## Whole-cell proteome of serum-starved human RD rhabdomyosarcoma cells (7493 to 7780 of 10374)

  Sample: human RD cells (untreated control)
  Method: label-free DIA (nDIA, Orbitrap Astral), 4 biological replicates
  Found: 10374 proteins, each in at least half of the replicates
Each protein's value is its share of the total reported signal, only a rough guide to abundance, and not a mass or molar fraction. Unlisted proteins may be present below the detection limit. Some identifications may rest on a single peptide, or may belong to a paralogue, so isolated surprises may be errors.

| Gene | Protein | Amount (ppm) | Found in |
| --- | --- | --- | --- |
| ZNF316 | Zinc finger protein 316 | 6.2 | 4/4 |
| PCNX3 | Pecanex-like protein 3 | 6.2 | 4/4 |
| CUL9 | Cullin-9 | 6.1 | 4/4 |
| RWDD2B | RWD domain-containing protein 2B | 6.1 | 4/4 |
| PIGW | Glucosaminyl-phosphatidylinositol-acyltransferase PIGW | 6.1 | 4/4 |
| PKIA | cAMP-dependent protein kinase inhibitor alpha | 6.1 | 4/4 |
| DYRK1B | Dual specificity tyrosine-phosphorylation-regulated kinase 1B | 6.1 | 4/4 |
| PCGF1 | Polycomb group RING finger protein 1 | 6.1 | 4/4 |
| TAF9B | Transcription initiation factor TFIID subunit 9B | 6.1 | 4/4 |
| TSR2 | Pre-rRNA-processing protein TSR2 homolog | 6.1 | 4/4 |
| TBC1D29P | Putative TBC1 domain family member 29 | 6.1 | 4/4 |
| HOXC4 | Homeobox protein Hox-C4 | 6.1 | 4/4 |
| NEK6 | Serine/threonine-protein kinase Nek6 | 6.1 | 4/4 |
| CYTH3 | Cytohesin-3 | 6.1 | 4/4 |
| BCL3 | B-cell lymphoma 3 protein | 6.1 | 4/4 |
| PAFAH2 | Platelet-activating factor acetylhydrolase 2, cytoplasmic | 6.1 | 4/4 |
| LYN | Tyrosine-protein kinase Lyn | 6.1 | 4/4 |
| FBXL19 | F-box/LRR-repeat protein 19 | 6.1 | 4/4 |
| GARRE1 | Granule associated Rac and RHOG effector protein 1 | 6.1 | 4/4 |
| SRD5A3 | Polyprenal reductase | 6.1 | 4/4 |
| LRP8 | Low-density lipoprotein receptor-related protein 8 | 6.1 | 4/4 |
| PASK | PAS domain-containing serine/threonine-protein kinase | 6.1 | 4/4 |
| POLR3K | DNA-directed RNA polymerase III subunit RPC10 | 6.1 | 4/4 |
| VPS35L | VPS35 endosomal protein-sorting factor-like | 6.1 | 3/4 |
| ABHD5 | 1-acylglycerol-3-phosphate O-acyltransferase ABHD5 | 6.1 | 4/4 |
| SECISBP2 | Selenocysteine insertion sequence-binding protein 2 | 6.1 | 4/4 |
| KCNAB2 | Voltage-gated potassium channel subunit beta-2 | 6.1 | 4/4 |
| STK35 | Serine/threonine-protein kinase 35 | 6.1 | 4/4 |
| ATRAID | All-trans retinoic acid-induced differentiation factor | 6.1 | 4/4 |
| USP54 | Ubiquitin carboxyl-terminal hydrolase 54 | 6.1 | 4/4 |
| WDTC1 | WD and tetratricopeptide repeats protein 1 | 6.1 | 4/4 |
| BTBD9 | BTB/POZ domain-containing protein 9 | 6.1 | 4/4 |
| TNNT3 | Troponin T, fast skeletal muscle | 6.1 | 4/4 |
| LUM | Lumican | 6.1 | 4/4 |
| DUSP4 | Dual specificity protein phosphatase 4 | 6.1 | 4/4 |
| UMAD1 | UBAP1-MVB12-associated (UMA)-domain containing protein 1 | 6.1 | 4/4 |
| TUFT1 | Tuftelin | 6 | 4/4 |
| SIX1 | Homeobox protein SIX1 | 6 | 4/4 |
| RAB3A | Ras-related protein Rab-3A | 6 | 4/4 |
| HOXB9 | Homeobox protein Hox-B9 | 6 | 4/4 |
| SENP8 | Sentrin-specific protease 8 | 6 | 4/4 |
| MFSD1 | Lysosomal dipeptide transporter MFSD1 | 6 | 4/4 |
| ADAP2 | Arf-GAP with dual PH domain-containing protein 2 | 6 | 4/4 |
| KATNAL1 | Katanin p60 ATPase-containing subunit A-like 1 | 6 | 4/4 |
| KIRREL3 | Kin of IRRE-like protein 3 | 6 | 4/4 |
| ANGPT2 | Angiopoietin-2 | 6 | 4/4 |
| GEM | GTP-binding protein GEM | 6 | 4/4 |
| SLC1A3 | Excitatory amino acid transporter 1 | 6 | 4/4 |
| R3HCC1L | Coiled-coil domain-containing protein R3HCC1L | 6 | 4/4 |
| CRACR2A | EF-hand calcium-binding domain-containing protein 4B | 6 | 4/4 |
| FSHR | Follicle-stimulating hormone receptor | 6 | 4/4 |
| EPHB2 | Ephrin type-B receptor 2 | 6 | 4/4 |
| PYROXD1 | Pyridine nucleotide-disulfide oxidoreductase domain-containing protein 1 | 6 | 4/4 |
| CHRND | Acetylcholine receptor subunit delta | 6 | 4/4 |
| GORAB | RAB6-interacting golgin | 6 | 4/4 |
| CDC42SE2 | CDC42 small effector protein 2 | 6 | 4/4 |
| NADK | NAD kinase | 6 | 4/4 |
| NR2C1 | Nuclear receptor subfamily 2 group C member 1 | 6 | 4/4 |
| SLC15A4 | Solute carrier family 15 member 4 | 6 | 4/4 |
| DNAJC14 | DnaJ homolog subfamily C member 14 | 6 | 4/4 |
| DZIP3 | E3 ubiquitin-protein ligase DZIP3 | 6 | 4/4 |
| SFT2D1 | Vesicle transport protein SFT2A | 6 | 4/4 |
| FOXP4 | Forkhead box protein P4 | 6 | 4/4 |
| MARVELD1 | MARVEL domain-containing protein 1 | 6 | 4/4 |
| EPPK1 | Epiplakin | 6 | 4/4 |
| DCAF15 | DDB1- and CUL4-associated factor 15 | 6 | 4/4 |
| HERC3 | Probable E3 ubiquitin-protein ligase HERC3 | 6 | 4/4 |
| SKA2 | Spindle and kinetochore-associated protein 2 | 6 | 4/4 |
| SLC22A17 | Solute carrier family 22 member 17 | 6 | 4/4 |
| AP1S3 | AP-1 complex subunit sigma-3 | 6 | 4/4 |
| CAVIN2 | Caveolae-associated protein 2 | 6 | 4/4 |
| LRP6 | Low-density lipoprotein receptor-related protein 6 | 6 | 4/4 |
| ERRFI1 | ERBB receptor feedback inhibitor 1 | 5.9 | 4/4 |
| GSTT2 | Glutathione S-transferase theta-2 | 5.9 | 4/4 |
| TSC22D2 | TSC22 domain family protein 2 | 5.9 | 4/4 |
| FAM76B | Protein FAM76B | 5.9 | 4/4 |
| GPC4 | Glypican-4 | 5.9 | 4/4 |
| NSUN3 | tRNA (cytosine(34)-C(5))-methyltransferase, mitochondrial | 5.9 | 4/4 |
| KBTBD7 | Kelch repeat and BTB domain-containing protein 7 | 5.9 | 4/4 |
| DOP1A | Protein DOP1A | 5.9 | 4/4 |
| PDGFRB | Platelet-derived growth factor receptor beta | 5.9 | 4/4 |
| ZNF143 | Zinc finger protein 143 | 5.9 | 4/4 |
| SYTL3 | Synaptotagmin-like protein 3 | 5.9 | 4/4 |
| PTPRJ | Receptor-type tyrosine-protein phosphatase eta | 5.9 | 4/4 |
| TBX15 | T-box transcription factor TBX15 | 5.9 | 4/4 |
| DENND5B | DENN domain-containing protein 5B | 5.9 | 4/4 |
| NAA38 | N-alpha-acetyltransferase 38, NatC auxiliary subunit | 5.9 | 4/4 |
| OSMR | Oncostatin-M-specific receptor subunit beta | 5.9 | 4/4 |
| BCORL1 | BCL-6 corepressor-like protein 1 | 5.9 | 4/4 |
| RAD17 | Cell cycle checkpoint protein RAD17 | 5.9 | 4/4 |
| BCL2L11 | Bcl-2-like protein 11 | 5.9 | 4/4 |
| ZBTB43 | Zinc finger and BTB domain-containing protein 43 | 5.9 | 4/4 |
| MACIR | Macrophage immunometabolism regulator | 5.9 | 4/4 |
| JAK2 | Tyrosine-protein kinase JAK2 | 5.9 | 4/4 |
| HSPBAP1 | HSPB1-associated protein 1 | 5.9 | 4/4 |
| PARP10 | Protein mono-ADP-ribosyltransferase PARP10 | 5.9 | 4/4 |
| GPSM3 | G-protein-signaling modulator 3 | 5.9 | 4/4 |
| CLN8 | Protein CLN8 | 5.9 | 4/4 |
| KLHL21 | Kelch-like protein 21 | 5.9 | 4/4 |
| WRAP73 | WD repeat-containing protein WRAP73 | 5.9 | 4/4 |
| HYKK | Hydroxylysine kinase | 5.9 | 4/4 |
| ZFYVE21 | Zinc finger FYVE domain-containing protein 21 | 5.9 | 4/4 |
| ZCCHC24 | Zinc finger CCHC domain-containing protein 24 | 5.9 | 4/4 |
| TSPAN9 | Tetraspanin-9 | 5.9 | 4/4 |
| RAB42 | Ras-related protein Rab-42 | 5.8 | 4/4 |
| ARL14EP | ARL14 effector protein | 5.8 | 4/4 |
| FOXRED2 | FAD-dependent oxidoreductase domain-containing protein 2 | 5.8 | 4/4 |
| ARPP21 | cAMP-regulated phosphoprotein 21 | 5.8 | 4/4 |
| FUT11 | GDP-fucose protein O-fucosyltransferase 4 | 5.8 | 4/4 |
| ABHD17B | Alpha/beta hydrolase domain-containing protein 17B | 5.8 | 4/4 |
| ZNF358 | Zinc finger protein 358 | 5.8 | 4/4 |
| COQ3 | Ubiquinone biosynthesis O-methyltransferase, mitochondrial | 5.8 | 4/4 |
| ARSA | Arylsulfatase A | 5.8 | 4/4 |
| FBXO2 | F-box only protein 2 | 5.8 | 4/4 |
| SLC7A6OS | Probable RNA polymerase II nuclear localization protein SLC7A6OS | 5.8 | 4/4 |
| RWDD3 | RWD domain-containing protein 3 | 5.8 | 4/4 |
| USP41 | Putative ubiquitin carboxyl-terminal hydrolase 41 | 5.8 | 4/4 |
| TBC1D9 | TBC1 domain family member 9 | 5.8 | 4/4 |
| PWWP3A | PWWP domain-containing DNA repair factor 3A | 5.8 | 4/4 |
| ZBTB11 | Zinc finger and BTB domain-containing protein 11 | 5.8 | 4/4 |
| APEX2 | DNA-(apurinic or apyrimidinic site) endonuclease 2 | 5.8 | 4/4 |
| KLHL25 | Kelch-like protein 25 | 5.8 | 4/4 |
| SLC9A6 | Sodium/hydrogen exchanger 6 | 5.8 | 4/4 |
| TLR3 | Toll-like receptor 3 | 5.8 | 4/4 |
| TBC1D16 | TBC1 domain family member 16 | 5.8 | 4/4 |
| MSC | Musculin | 5.8 | 4/4 |
| FIGN | Fidgetin | 5.8 | 4/4 |
| CAMKV | CaM kinase-like vesicle-associated protein | 5.8 | 4/4 |
| CLASRP | CLK4-associating serine/arginine rich protein | 5.8 | 4/4 |
| PLEKHA8 | Pleckstrin homology domain-containing family A member 8 | 5.8 | 4/4 |
| CHCHD10 | Coiled-coil-helix-coiled-coil-helix domain-containing protein 10, mitochondrial | 5.8 | 4/4 |
| C7orf25 | UPF0415 protein C7orf25 | 5.8 | 4/4 |
| IQCB1 | IQ calmodulin-binding motif-containing protein 1 | 5.8 | 4/4 |
| IFT57 | Intraflagellar transport protein 57 homolog | 5.8 | 4/4 |
| NECTIN3 | Nectin-3 | 5.8 | 4/4 |
| SYT2 | Synaptotagmin-2 | 5.8 | 4/4 |
| STX1B | Syntaxin-1B | 5.8 | 4/4 |
| FZR1 | Fizzy-related protein homolog | 5.7 | 4/4 |
| LTBP2 | Latent-transforming growth factor beta-binding protein 2 | 5.7 | 4/4 |
| IFFO1 | Non-homologous end joining factor IFFO1 | 5.7 | 4/4 |
| TMOD1 | Tropomodulin-1 | 5.7 | 4/4 |
| INO80E | INO80 complex subunit E | 5.7 | 4/4 |
| DTWD2 | tRNA-uridine aminocarboxypropyltransferase 2 | 5.7 | 4/4 |
| IFT52 | Intraflagellar transport protein 52 homolog | 5.7 | 4/4 |
| BBLN | Bublin coiled-coil protein | 5.7 | 4/4 |
| DTX2 | Probable E3 ubiquitin-protein ligase DTX2 | 5.7 | 4/4 |
| SNAPC2 | snRNA-activating protein complex subunit 2 | 5.7 | 4/4 |
| DNAJC12 | DnaJ homolog subfamily C member 12 | 5.7 | 4/4 |
| IL17RE | Interleukin-17 receptor E | 5.7 | 3/4 |
| PHLDA3 | Pleckstrin homology-like domain family A member 3 | 5.7 | 4/4 |
| GABPB1 | GA-binding protein subunit beta-1 | 5.7 | 4/4 |
| ZNF740 | Zinc finger protein 740 | 5.7 | 4/4 |
| PARP16 | Protein mono-ADP-ribosyltransferase PARP16 | 5.7 | 4/4 |
| CEP112 | Centrosomal protein of 112 kDa | 5.7 | 4/4 |
| MPV17L | Mpv17-like protein | 5.7 | 4/4 |
| DPH7 | Diphthine methyltransferase | 5.7 | 4/4 |
| NOPCHAP1 | NOP protein chaperone 1 | 5.7 | 4/4 |
| TMEM88 | Transmembrane protein 88 | 5.7 | 4/4 |
| MTFMT | Methionyl-tRNA formyltransferase, mitochondrial | 5.7 | 4/4 |
| EAF1 | ELL-associated factor 1 | 5.7 | 4/4 |
| SERPING1 | Plasma protease C1 inhibitor | 5.7 | 4/4 |
| ABHD17A | Alpha/beta hydrolase domain-containing protein 17A | 5.7 | 4/4 |
| CDK18 | Cyclin-dependent kinase 18 | 5.7 | 4/4 |
| OSTM1 | Osteopetrosis-associated transmembrane protein 1 | 5.7 | 4/4 |
| PHYKPL | 5-phosphohydroxy-L-lysine phospho-lyase | 5.7 | 4/4 |
| CD248 | Endosialin | 5.7 | 4/4 |
| CCDC32 | Coiled-coil domain-containing protein 32 | 5.7 | 4/4 |
| SLC7A11 | Cystine/glutamate transporter | 5.7 | 4/4 |
| SLC29A3 | Equilibrative nucleoside transporter 3 | 5.7 | 4/4 |
| FGFR4 | Fibroblast growth factor receptor 4 | 5.7 | 4/4 |
| CHD6 | Chromodomain-helicase-DNA-binding protein 6 | 5.7 | 4/4 |
| JMY | Junction-mediating and -regulatory protein | 5.7 | 4/4 |
| SDHAF2 | Succinate dehydrogenase assembly factor 2, mitochondrial | 5.7 | 4/4 |
| ALKBH3 | Alpha-ketoglutarate-dependent dioxygenase alkB homolog 3 | 5.7 | 4/4 |
| CNNM2 | Metal transporter CNNM2 | 5.7 | 4/4 |
| SDR39U1 | Epimerase family protein SDR39U1 | 5.6 | 4/4 |
| MTMR4 | Phosphatidylinositol-3,5-bisphosphate 3-phosphatase MTMR4 | 5.6 | 4/4 |
| FAM20C | Extracellular serine/threonine protein kinase FAM20C | 5.6 | 4/4 |
| HLA-H | Putative HLA class I histocompatibility antigen, alpha chain H | 5.6 | 4/4 |
| SESN2 | Sestrin-2 | 5.6 | 4/4 |
| MTUS1 | Microtubule-associated tumor suppressor 1 | 5.6 | 4/4 |
| INTS6L | Integrator complex subunit 6-like | 5.6 | 4/4 |
| SPEG | Striated muscle preferentially expressed protein kinase | 5.6 | 4/4 |
| KLHDC3 | Kelch domain-containing protein 3 | 5.6 | 4/4 |
| EML2 | Echinoderm microtubule-associated protein-like 2 | 5.6 | 4/4 |
| EVI5L | EVI5-like protein | 5.6 | 4/4 |
| GTF3A | Transcription factor IIIA | 5.6 | 4/4 |
| KALRN | Kalirin | 5.6 | 3/4 |
| DNAH12 | Dynein axonemal heavy chain 12 | 5.6 | 4/4 |
| SPRY2 | Protein sprouty homolog 2 | 5.6 | 4/4 |
| NFAT5 | Nuclear factor of activated T-cells 5 | 5.6 | 4/4 |
| CDON | Cell adhesion molecule-related/down-regulated by oncogenes | 5.6 | 4/4 |
| SIX2 | Homeobox protein SIX2 | 5.6 | 4/4 |
| RBPMS2 | RNA-binding protein with multiple splicing 2 | 5.6 | 4/4 |
| FGD6 | FYVE, RhoGEF and PH domain-containing protein 6 | 5.6 | 4/4 |
| OAS1 | 2'-5'-oligoadenylate synthase 1 | 5.6 | 4/4 |
| TUBA8 | Tubulin alpha-8 chain | 5.6 | 4/4 |
| TBC1D8 | TBC1 domain family member 8 | 5.6 | 4/4 |
| WDR24 | GATOR2 complex protein WDR24 | 5.6 | 4/4 |
| JMJD4 | 2-oxoglutarate and iron-dependent oxygenase JMJD4 | 5.6 | 4/4 |
| ETV3 | ETS translocation variant 3 | 5.6 | 4/4 |
| FKBPL | FK506-binding protein-like | 5.6 | 4/4 |
| NFATC1 | Nuclear factor of activated T-cells, cytoplasmic 1 | 5.6 | 4/4 |
| DHRS11 | Dehydrogenase/reductase SDR family member 11 | 5.6 | 4/4 |
| MCEE | Methylmalonyl-CoA epimerase, mitochondrial | 5.6 | 4/4 |
| CBX6 | Chromobox protein homolog 6 | 5.6 | 4/4 |
| WWC2 | Protein WWC2 | 5.6 | 4/4 |
| COPZ2 | Coatomer subunit zeta-2 | 5.6 | 4/4 |
| RFWD3 | E3 ubiquitin-protein ligase RFWD3 | 5.6 | 4/4 |
| HEATR5A | HEAT repeat-containing protein 5A | 5.6 | 4/4 |
| ENTPD6 | Ectonucleoside triphosphate diphosphohydrolase 6 | 5.5 | 4/4 |
| USP22 | Ubiquitin carboxyl-terminal hydrolase 22 | 5.5 | 4/4 |
| SIK2 | Serine/threonine-protein kinase SIK2 | 5.5 | 4/4 |
| TTC3 | E3 ubiquitin-protein ligase TTC3 | 5.5 | 4/4 |
| OLFML2A | Olfactomedin-like protein 2A | 5.5 | 4/4 |
| ARID5B | AT-rich interactive domain-containing protein 5B | 5.5 | 4/4 |
| TMEM161A | Transmembrane protein 161A | 5.5 | 4/4 |
| BBS9 | Protein PTHB1 | 5.5 | 4/4 |
| STRIP2 | Striatin-interacting protein 2 | 5.5 | 4/4 |
| SUGCT | Succinyl-CoA:glutarate CoA-transferase | 5.5 | 4/4 |
| B4GALT5 | Beta-1,4-galactosyltransferase 5 | 5.5 | 4/4 |
| ZMAT5 | Zinc finger matrin-type protein 5 | 5.5 | 4/4 |
| TUBGCP6 | Gamma-tubulin complex component 6 | 5.5 | 4/4 |
| ALKBH7 | Alpha-ketoglutarate-dependent dioxygenase alkB homolog 7, mitochondrial | 5.5 | 4/4 |
| GPR179 | Probable G-protein coupled receptor 179 | 5.5 | 4/4 |
| ZNF407 | Zinc finger protein 407 | 5.5 | 4/4 |
| RNF7 | RING-box protein 2 | 5.5 | 4/4 |
| BANP | Protein BANP | 5.5 | 4/4 |
| ENTPD5 | Nucleoside diphosphate phosphatase ENTPD5 | 5.5 | 4/4 |
| TMEM131L | Transmembrane protein 131-like | 5.5 | 4/4 |
| CCDC71 | Coiled-coil domain-containing protein 71 | 5.5 | 4/4 |
| NRP1 | Neuropilin-1 | 5.4 | 4/4 |
| SUCO | SUN domain-containing ossification factor | 5.4 | 4/4 |
| ZNF93 | Zinc finger protein 93 | 5.4 | 4/4 |
| SYT5 | Synaptotagmin-5 | 5.4 | 4/4 |
| ZNF770 | Zinc finger protein 770 | 5.4 | 4/4 |
| PDE8A | High affinity cAMP-specific and IBMX-insensitive 3',5'-cyclic phosphodiesterase 8A | 5.4 | 4/4 |
| TDRD3 | Tudor domain-containing protein 3 | 5.4 | 4/4 |
| KLHDC2 | Kelch domain-containing protein 2 | 5.4 | 4/4 |
| SHISA4 | Protein shisa-4 | 5.4 | 4/4 |
| TIFA | TRAF-interacting protein with FHA domain-containing protein A | 5.4 | 4/4 |
| TCEAL1 | Transcription elongation factor A protein-like 1 | 5.4 | 4/4 |
| PIK3C2B | Phosphatidylinositol 4-phosphate 3-kinase C2 domain-containing subunit beta | 5.4 | 4/4 |
| DCAF10 | DDB1- and CUL4-associated factor 10 | 5.4 | 4/4 |
| COX18 | Cytochrome c oxidase assembly protein COX18, mitochondrial | 5.4 | 4/4 |
| ADGRG6 | Adhesion G-protein coupled receptor G6 | 5.4 | 4/4 |
| TEDC1 | Tubulin epsilon and delta complex protein 1 | 5.4 | 4/4 |
| AEBP2 | Zinc finger protein AEBP2 | 5.4 | 4/4 |
| TRIM46 | Tripartite motif-containing protein 46 | 5.4 | 4/4 |
| WWP2 | NEDD4-like E3 ubiquitin-protein ligase WWP2 | 5.4 | 4/4 |
| GRIA1 | Glutamate receptor 1 | 5.4 | 4/4 |
| LCOR | Ligand-dependent corepressor | 5.4 | 4/4 |
| FBXO38 | F-box only protein 38 | 5.4 | 4/4 |
| COQ10A | Coenzyme Q-binding protein COQ10 homolog A, mitochondrial | 5.4 | 4/4 |
| MIER3 | Mesoderm induction early response protein 3 | 5.4 | 4/4 |
| PROB1 | Proline-rich basic protein 1 | 5.4 | 4/4 |
| KIAA0930 | Uncharacterized protein KIAA0930 | 5.4 | 4/4 |
| TIMM17A | Mitochondrial import inner membrane translocase subunit Tim17-A | 5.4 | 4/4 |
| TRIM44 | Tripartite motif-containing protein 44 | 5.4 | 4/4 |
| B4GALNT1 | Beta-1,4 N-acetylgalactosaminyltransferase 1 | 5.4 | 4/4 |
| BMERB1 | bMERB domain-containing protein 1 | 5.4 | 4/4 |
| SNX25 | Sorting nexin-25 | 5.4 | 4/4 |
| ELOF1 | Transcription elongation factor 1 homolog | 5.4 | 4/4 |
| EVA1A | Protein eva-1 homolog A | 5.4 | 3/4 |
| MMADHC | Cobalamin trafficking protein CblD | 5.4 | 4/4 |
| MAF1 | Repressor of RNA polymerase III transcription MAF1 homolog | 5.4 | 4/4 |
| CDC37L1 | Hsp90 co-chaperone Cdc37-like 1 | 5.4 | 4/4 |
| SNAP47 | Synaptosomal-associated protein 47 | 5.4 | 4/4 |
| SSH1 | Protein phosphatase Slingshot homolog 1 | 5.4 | 4/4 |
| CERS5 | Ceramide synthase 5 | 5.4 | 4/4 |
| POLR3GL | DNA-directed RNA polymerase III subunit RPC7-like | 5.4 | 4/4 |
| CHST6 | Carbohydrate sulfotransferase 6 | 5.4 | 4/4 |
| ATXN1L | Ataxin-1-like | 5.4 | 4/4 |
| TMEM101 | Transmembrane protein 101 | 5.4 | 4/4 |
| PLCD1 | 1-phosphatidylinositol 4,5-bisphosphate phosphodiesterase delta-1 | 5.3 | 4/4 |
| CDIN1 | CDAN1-interacting nuclease 1 | 5.3 | 4/4 |
| SMIM13 | Small integral membrane protein 13 | 5.3 | 4/4 |
| C1orf159 | Uncharacterized protein C1orf159 | 5.3 | 4/4 |
| SGMS1 | Phosphatidylcholine:ceramide cholinephosphotransferase 1 | 5.3 | 4/4 |
| PBX3 | Pre-B-cell leukemia transcription factor 3 | 5.3 | 4/4 |
| CYTH1 | Cytohesin-1 | 5.3 | 4/4 |
| BATF3 | Basic leucine zipper transcriptional factor ATF-like 3 | 5.3 | 4/4 |
| CEP120 | Centrosomal protein of 120 kDa | 5.3 | 4/4 |
| ZNF146 | Zinc finger protein OZF | 5.3 | 4/4 |
| AKIRIN2 | Akirin-2 | 5.3 | 4/4 |
| RBMS3 | RNA-binding motif, single-stranded-interacting protein 3 | 5.3 | 4/4 |
| CDC6 | Cell division control protein 6 homolog | 5.3 | 4/4 |
| ABHD6 | Monoacylglycerol lipase ABHD6 | 5.3 | 4/4 |